FKBP1A (peptidylprolyl isomerase) in Felis catus

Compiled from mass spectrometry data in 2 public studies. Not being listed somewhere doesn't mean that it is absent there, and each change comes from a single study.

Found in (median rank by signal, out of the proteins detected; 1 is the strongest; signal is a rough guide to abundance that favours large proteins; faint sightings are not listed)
oocytes	#690 of 3200 (1 study)
connective tissue	#530 of 1800 (1 study)
skeletal muscle	#970 of 2100 (1 study)